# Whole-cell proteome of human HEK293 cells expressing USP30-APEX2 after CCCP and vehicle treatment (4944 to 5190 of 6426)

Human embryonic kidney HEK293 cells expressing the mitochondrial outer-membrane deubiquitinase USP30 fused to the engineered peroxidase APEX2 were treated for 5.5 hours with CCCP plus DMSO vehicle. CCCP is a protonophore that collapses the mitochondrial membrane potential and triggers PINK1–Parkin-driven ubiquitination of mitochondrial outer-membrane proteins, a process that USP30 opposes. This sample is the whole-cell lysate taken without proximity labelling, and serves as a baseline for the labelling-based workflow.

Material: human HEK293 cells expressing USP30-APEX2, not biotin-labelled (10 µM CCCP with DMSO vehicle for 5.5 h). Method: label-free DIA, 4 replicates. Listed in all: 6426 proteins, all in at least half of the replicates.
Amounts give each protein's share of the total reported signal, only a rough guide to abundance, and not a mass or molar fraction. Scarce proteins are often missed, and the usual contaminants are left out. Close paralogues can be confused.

ERCC5 (DNA excision repair protein ERCC-5): 14 ppm; TRIO (Triple functional domain protein): 14 ppm; SS18 (Protein SSXT): 14 ppm; ZFHX3 (Zinc finger homeobox protein 3): 14 ppm; KDM2A (Lysine-specific demethylase 2A): 14 ppm; QSER1 (Glutamine and serine-rich protein 1): 14 ppm; PHPT1 (14 kDa phosphohistidine phosphatase): 14 ppm; TCP11L1 (T-complex protein 11-like protein 1): 14 ppm; TNFAIP8 (Tumor necrosis factor alpha-induced protein 8): 14 ppm; FNBP1 (Formin-binding protein 1): 14 ppm; SMUG1 (Single-strand selective monofunctional uracil DNA glycosylase): 14 ppm; ATXN1L (Ataxin-1-like): 14 ppm; NCOR1 (Nuclear receptor corepressor 1): 14 ppm; TBC1D22A (TBC1 domain family member 22A): 14 ppm; ZXDB (Zinc finger X-linked protein ZXDB): 14 ppm; MICAL3 ([F-actin]-monooxygenase MICAL3): 14 ppm; CHD2 (Chromodomain-helicase-DNA-binding protein 2): 14 ppm; ALDH1L2 (Mitochondrial 10-formyltetrahydrofolate dehydrogenase): 14 ppm; DTWD2 (tRNA-uridine aminocarboxypropyltransferase 2): 14 ppm; XRCC3 (DNA repair protein XRCC3): 14 ppm; KCMF1 (E3 ubiquitin-protein ligase KCMF1): 14 ppm; SVBP (Small vasohibin-binding protein): 14 ppm; TUSC1 (Tumor suppressor candidate gene 1 protein): 14 ppm; DUS1L (tRNA-dihydrouridine(16/17) synthase [NAD(P)(+)]-like): 14 ppm; SPATS2L (SPATS2-like protein): 14 ppm; GGA2 (ADP-ribosylation factor-binding protein GGA2): 14 ppm; PMS2 (Mismatch repair endonuclease PMS2): 14 ppm; STX18 (Syntaxin-18): 14 ppm.
MON1B (Vacuolar fusion protein MON1 homolog B): 14 ppm; MAEA (E3 ubiquitin-protein transferase MAEA): 14 ppm; KPNA5 (Importin subunit alpha-6): 14 ppm; CHURC1 (Protein Churchill): 14 ppm; SRSF12 (Serine/arginine-rich splicing factor 12): 14 ppm; TSC2 (Tuberin): 14 ppm; RALB (Ras-related protein Ral-B): 14 ppm; ARHGAP5 (Rho GTPase-activating protein 5): 14 ppm; GSTA4 (Glutathione S-transferase A4): 14 ppm; RSBN1 (Lysine-specific demethylase 9): 14 ppm; PRMT7 (Protein arginine N-methyltransferase 7): 14 ppm; INSR (Insulin receptor): 14 ppm; PLXNA1 (Plexin-A1): 14 ppm; ITPRID2 (Protein ITPRID2): 14 ppm; CYP20A1 (Cytochrome P450 20A1): 14 ppm; EAF1 (ELL-associated factor 1): 14 ppm; EGFR (Epidermal growth factor receptor): 14 ppm; MAP3K20 (Mitogen-activated protein kinase kinase kinase 20): 14 ppm; WWOX (WW domain-containing oxidoreductase): 14 ppm; ATP2B4 (Plasma membrane calcium-transporting ATPase 4): 14 ppm; LIN9 (Protein lin-9 homolog): 14 ppm; AGO2 (Protein argonaute-2): 14 ppm; MARS2 (Methionine--tRNA ligase, mitochondrial): 14 ppm; TDRD3 (Tudor domain-containing protein 3): 14 ppm; HYCC1 (Hyccin): 14 ppm, seen in 3 of 4; TAF2 (Transcription initiation factor TFIID subunit 2): 14 ppm; SPOUT1 (28S rRNA (uridine-N(3))-methyltransferase): 14 ppm; TMEM106B (Transmembrane protein 106B): 14 ppm.
SCIN (Scinderin): 14 ppm; TNFRSF10B (Tumor necrosis factor receptor superfamily member 10B): 14 ppm; CPT1A (Carnitine O-palmitoyltransferase 1, liver isoform): 13 ppm; TEDC1 (Tubulin epsilon and delta complex protein 1): 13 ppm; ACBD6 (Acyl-CoA-binding domain-containing protein 6): 13 ppm; GFER (FAD-linked sulfhydryl oxidase ALR): 13 ppm; CYBC1 (Cytochrome b-245 chaperone 1): 13 ppm; ARHGAP8 (Rho GTPase-activating protein 8): 13 ppm; KIF18A (Kinesin-like protein KIF18A): 13 ppm; DHX35 (Probable ATP-dependent RNA helicase DHX35): 13 ppm; MTM1 (Myotubularin): 13 ppm; CORO1A (Coronin-1A): 13 ppm; BRD7 (Bromodomain-containing protein 7): 13 ppm; BAG4 (BAG family molecular chaperone regulator 4): 13 ppm; GUF1 (Translation factor GUF1, mitochondrial): 13 ppm; MLST8 (Target of rapamycin complex subunit LST8): 13 ppm; TNIP1 (TNFAIP3-interacting protein 1): 13 ppm; CTTNBP2NL (CTTNBP2 N-terminal-like protein): 13 ppm; GRAMD1A (Protein Aster-A): 13 ppm; ZFYVE9 (Zinc finger FYVE domain-containing protein 9): 13 ppm; HMG20B (SWI/SNF-related matrix-associated actin-dependent regulator of chromatin subfamily E member 1-related): 13 ppm; MEIS3P1/MEIS3 (Putative homeobox protein Meis3-like 1): 13 ppm; RIC8B (Chaperone Ric-8B): 13 ppm; NSD2 (Histone-lysine N-methyltransferase NSD2): 13 ppm; ELL (RNA polymerase II elongation factor ELL): 13 ppm; ZNF706 (Zinc finger protein 706): 13 ppm; BRAF (Serine/threonine-protein kinase B-raf): 13 ppm; ARMH3 (Armadillo-like helical domain-containing protein 3): 13 ppm.
PACS1 (Phosphofurin acidic cluster sorting protein 1): 13 ppm; USE1 (Vesicle transport protein USE1): 13 ppm; SELENOS (Selenoprotein S): 13 ppm; KAT8 (Histone acetyltransferase KAT8): 13 ppm; RPUSD3 (Mitochondrial mRNA pseudouridine synthase RPUSD3): 13 ppm; POLR1F (DNA-directed RNA polymerase I subunit RPA43): 13 ppm; GALNT1 (Polypeptide N-acetylgalactosaminyltransferase 1): 13 ppm; RABL2A/RABL2B (Rab-like protein 2A): 13 ppm; STX6 (Syntaxin-6): 13 ppm; TADA3 (Transcriptional adapter 3): 13 ppm; CREBBP (CREB-binding protein): 13 ppm; ARFGEF1 (Brefeldin A-inhibited guanine nucleotide-exchange protein 1): 13 ppm; FARP1 (FERM, ARHGEF and pleckstrin domain-containing protein 1): 13 ppm; VHL (von Hippel-Lindau disease tumor suppressor): 13 ppm; ZNF451 (E3 SUMO-protein ligase ZNF451): 13 ppm; CDCA2 (Cell division cycle-associated protein 2): 13 ppm; MTF2 (Metal-response element-binding transcription factor 2): 13 ppm; PIEZO1 (Piezo-type mechanosensitive ion channel component 1): 13 ppm; TMEM184C (Transmembrane protein 184C): 13 ppm; ZNF592 (Zinc finger protein 592): 13 ppm; VPS50 (Syndetin): 13 ppm; TTC7B (Tetratricopeptide repeat protein 7B): 13 ppm; ZNF24 (Zinc finger protein 24): 13 ppm; FAM8A1 (Protein FAM8A1): 13 ppm; TRAPPC11 (Trafficking protein particle complex subunit 11): 13 ppm; INPP1 (Inositol polyphosphate 1-phosphatase): 13 ppm; RPS6KB2 (Ribosomal protein S6 kinase beta-2): 13 ppm; FAM20B (Glycosaminoglycan xylosylkinase): 13 ppm.
DENND5B (DENN domain-containing protein 5B): 13 ppm; SAV1 (Protein salvador homolog 1): 13 ppm; KDM6A (Lysine-specific demethylase 6A): 13 ppm; TAOK3 (Serine/threonine-protein kinase TAO3): 13 ppm; KLF16 (Krueppel-like factor 16): 13 ppm; MANEAL (Glycoprotein endo-alpha-1,2-mannosidase-like protein): 13 ppm; OSBPL6 (Oxysterol-binding protein-related protein 6): 13 ppm; STX10 (Syntaxin-10): 13 ppm; NACA4P (Putative nascent polypeptide-associated complex subunit alpha-like protein): 13 ppm; HOMER2 (Homer protein homolog 2): 13 ppm; IFT70A (Intraflagellar transport protein 70A): 13 ppm; MALSU1 (Mitochondrial assembly of ribosomal large subunit protein 1): 13 ppm; RAB3A (Ras-related protein Rab-3A): 13 ppm; MCC (Colorectal mutant cancer protein): 13 ppm; RBMS2 (RNA-binding motif, single-stranded-interacting protein 2): 13 ppm; FNDC3A (Fibronectin type-III domain-containing protein 3A): 13 ppm; CIT (Citron Rho-interacting kinase): 13 ppm; GAN (Gigaxonin): 13 ppm; ACAD10 (Acyl-CoA dehydrogenase family member 10): 13 ppm; ABHD16A (Phosphatidylserine lipase ABHD16A): 13 ppm; CAMSAP1 (Calmodulin-regulated spectrin-associated protein 1): 13 ppm; SMAD3 (Mothers against decapentaplegic homolog 3): 13 ppm; H6PD (GDH/6PGL endoplasmic bifunctional protein): 13 ppm; MUL1 (Mitochondrial ubiquitin ligase activator of NFKB 1): 13 ppm; BIRC2 (Baculoviral IAP repeat-containing protein 2): 13 ppm; TXNDC16 (Thioredoxin domain-containing protein 16): 13 ppm; CCDC127 (Coiled-coil domain-containing protein 127): 13 ppm; ACTR8 (Actin-related protein 8): 13 ppm.
TARS3 (Threonine--tRNA ligase 2, cytoplasmic): 13 ppm; RAP2C (Ras-related protein Rap-2c): 13 ppm; NEPRO (Nucleolus and neural progenitor protein): 13 ppm; ZC3H7A (Zinc finger CCCH domain-containing protein 7A): 13 ppm; NR2F6 (Nuclear receptor subfamily 2 group F member 6): 13 ppm; ZWINT (Outer kinetochore KNL1 complex subunit ZWINT): 13 ppm; RP9 (Retinitis pigmentosa 9 protein): 13 ppm; STAT2 (Signal transducer and activator of transcription 2): 13 ppm; AFG2B (ATPase family gene 2 protein homolog B): 13 ppm; HERC1 (Probable E3 ubiquitin-protein ligase HERC1): 13 ppm; STXBP4 (Syntaxin-binding protein 4): 13 ppm; ELOVL7 (Very long chain fatty acid elongase 7): 13 ppm; DCAF6 (DDB1- and CUL4-associated factor 6): 13 ppm; ZNF516 (Zinc finger protein 516): 13 ppm; ISG20L2 (Interferon-stimulated 20 kDa exonuclease-like 2): 13 ppm; RBM19 (Probable RNA-binding protein 19): 13 ppm; GTSE1 (G2 and S phase-expressed protein 1): 13 ppm; ZNF384 (Zinc finger protein 384): 13 ppm; TAF4 (Transcription initiation factor TFIID subunit 4): 13 ppm; ADGRL2 (Adhesion G protein-coupled receptor L2): 13 ppm; HMMR (Hyaluronan mediated motility receptor): 13 ppm; SNX30 (Sorting nexin-30): 13 ppm; TBC1D17 (TBC1 domain family member 17): 13 ppm; DENND4A (C-myc promoter-binding protein): 13 ppm; PALM2AKAP2 (PALM2-AKAP2 fusion protein): 13 ppm; TDG (G/T mismatch-specific thymine DNA glycosylase): 13 ppm; TGS1 (Trimethylguanosine synthase): 13 ppm; YIF1A (Protein YIF1A): 13 ppm.
SLC12A9 (Solute carrier family 12 member 9): 13 ppm; MPDZ (Multiple PDZ domain protein): 13 ppm; MRPL51 (Large ribosomal subunit protein mL51): 13 ppm; FHIP1B (FHF complex subunit HOOK-interacting protein 1B): 13 ppm; APOBEC3B (DNA dC->dU-editing enzyme APOBEC-3B): 12 ppm; KIF1B (Kinesin-like protein KIF1B): 12 ppm; VPS41 (Vacuolar protein sorting-associated protein 41 homolog): 12 ppm; PGK2 (Phosphoglycerate kinase 2): 12 ppm; DHX34 (Probable ATP-dependent RNA helicase DHX34): 12 ppm; GFM2 (Ribosome-releasing factor 2, mitochondrial): 12 ppm; ACSS1 (Acetyl-coenzyme A synthetase 2-like, mitochondrial): 12 ppm; RCE1 (CAAX prenyl protease 2): 12 ppm; MCRIP2 (MAPK regulated corepressor interacting protein 2): 12 ppm; WDR91 (WD repeat-containing protein 91): 12 ppm; NLRX1 (NLR family member X1): 12 ppm; KIF15 (Kinesin-like protein KIF15): 12 ppm; FYN (Tyrosine-protein kinase Fyn): 12 ppm; SVIL (Supervillin): 12 ppm; BEND3 (BEN domain-containing protein 3): 12 ppm; MANBA (Beta-mannosidase): 12 ppm; CENPF (Centromere protein F): 12 ppm; RBSN (Rabenosyn-5): 12 ppm; PRKD3 (Serine/threonine-protein kinase D3): 12 ppm; CPE (Carboxypeptidase E): 12 ppm; ZGPAT (Zinc finger CCCH-type with G patch domain-containing protein): 12 ppm; MSRA (Mitochondrial peptide methionine sulfoxide reductase): 12 ppm; OSGEPL1 (tRNA N6-adenosine threonylcarbamoyltransferase, mitochondrial): 12 ppm; ADGRE5 (Adhesion G protein-coupled receptor E5): 12 ppm.
PASK (PAS domain-containing serine/threonine-protein kinase): 12 ppm; BRAP (BRCA1-associated protein): 12 ppm; DUSP9 (Dual specificity protein phosphatase 9): 12 ppm; PRKCZ (Protein kinase C zeta type): 12 ppm; ULK3 (Serine/threonine-protein kinase ULK3): 12 ppm; IFT140 (Intraflagellar transport protein 140 homolog): 12 ppm; ZNF281 (Zinc finger protein 281): 12 ppm; E2F3 (Transcription factor E2F3): 12 ppm; BRSK2 (Serine/threonine-protein kinase BRSK2): 12 ppm; VPS39 (Vam6/Vps39-like protein): 12 ppm; NKIRAS2 (NF-kappa-B inhibitor-interacting Ras-like protein 2): 12 ppm; NIBAN1 (Protein Niban 1): 12 ppm; KLHL22 (Kelch-like protein 22): 12 ppm; CARMIL1 (F-actin-uncapping protein LRRC16A): 12 ppm; USP42 (Ubiquitin carboxyl-terminal hydrolase 42): 12 ppm; PMS1 (PMS1 protein homolog 1): 12 ppm; GOLM1 (Golgi membrane protein 1): 12 ppm; TAF6 (Transcription initiation factor TFIID subunit 6): 12 ppm; SMYD3 (Histone-lysine N-methyltransferase SMYD3): 12 ppm; NTAQ1 (Protein N-terminal glutamine amidohydrolase): 12 ppm; POLG (DNA polymerase subunit gamma-1): 12 ppm; VRK2 (Serine/threonine-protein kinase VRK2): 12 ppm; STIM2 (Stromal interaction molecule 2): 12 ppm; RPAP2 (Putative RNA polymerase II subunit B1 CTD phosphatase RPAP2): 12 ppm; ZNF787 (Zinc finger protein 787): 12 ppm; D2HGDH (D-2-hydroxyglutarate dehydrogenase, mitochondrial): 12 ppm; FBXO17 (F-box only protein 17): 12 ppm; RTN2 (Reticulon-2): 12 ppm.
NOTCH2 (Neurogenic locus notch homolog protein 2): 12 ppm; NSD3 (Histone-lysine N-methyltransferase NSD3): 12 ppm; REL (Proto-oncogene c-Rel): 12 ppm; TBC1D20 (TBC1 domain family member 20): 12 ppm; C1orf198 (Uncharacterized protein C1orf198): 12 ppm; FAM120B (Constitutive coactivator of peroxisome proliferator-activated receptor gamma): 12 ppm; GDAP1 (Ganglioside-induced differentiation-associated protein 1): 12 ppm; SH3KBP1 (SH3 domain-containing kinase-binding protein 1): 12 ppm; USP25 (Ubiquitin carboxyl-terminal hydrolase 25): 12 ppm; EPHX2 (Bifunctional epoxide hydrolase 2): 12 ppm; CAMSAP2 (Calmodulin-regulated spectrin-associated protein 2): 12 ppm; RAB11FIP2 (Rab11 family-interacting protein 2): 12 ppm; CLK2 (Dual specificity protein kinase CLK2): 12 ppm; WDR81 (WD repeat-containing protein 81): 12 ppm; GOLPH3 (Golgi phosphoprotein 3): 12 ppm; ERF (ETS domain-containing transcription factor ERF): 12 ppm; EPB41L5 (Band 4.1-like protein 5): 12 ppm; RAI1 (Retinoic acid-induced protein 1): 12 ppm; SNAPIN (SNARE-associated protein Snapin): 12 ppm; IQCB1 (IQ calmodulin-binding motif-containing protein 1): 12 ppm; NOVA1 (RNA-binding protein Nova-1): 12 ppm; USP46 (Ubiquitin carboxyl-terminal hydrolase 46): 12 ppm; AGRN (Agrin): 12 ppm.